## JEQ12_018918 – Glutathione S-transferase, Ovis aries

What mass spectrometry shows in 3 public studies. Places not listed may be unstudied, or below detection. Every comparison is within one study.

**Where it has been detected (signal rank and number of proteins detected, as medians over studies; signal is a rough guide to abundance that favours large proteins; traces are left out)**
- lymphatic muscle cells  rank 53 of 770 (1 study)
- liver  rank 640 of 4800 (1 study)

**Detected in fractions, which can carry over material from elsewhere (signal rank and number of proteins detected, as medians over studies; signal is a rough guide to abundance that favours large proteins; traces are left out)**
- amniotic epithelial cells, microvesicle-depleted culture medium  rank 170 of 2100 (1 study)
- amniotic epithelial cells, culture medium  rank 400 of 2400 (1 study)